Phospholipid-transporting ATPase (ATP11C) in Bos taurus

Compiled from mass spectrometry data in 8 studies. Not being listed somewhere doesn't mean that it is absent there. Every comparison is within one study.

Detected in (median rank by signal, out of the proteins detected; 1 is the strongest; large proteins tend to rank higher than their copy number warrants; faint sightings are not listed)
- cumulus cells [no. 810 of 2100 (1 study)]
- 8-12 cell embryo [no. 720 of 1600 (1 study)]
- 4-6 cell embryo [no. 770 of 1600 (1 study)]
- granulosa cells [no. 1400 of 4100 (1 study)]
- sperm [no. 1000 of 2100 (2 studies, 930 to 1100)]
- blastocyst [no. 1000 of 2000 (1 study)]
- embryo [no. 1000 of 1700 (1 study)]
- kidney [no. 2900 of 5200 (1 study)]
- testis [no. 2700 of 4400 (1 study)]

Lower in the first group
- blastocyst vs 8-12 cell stage, in pools of 4 in vivo-developed embryos from Holstein donor cows: quantified only in 8-12 cell (n=4)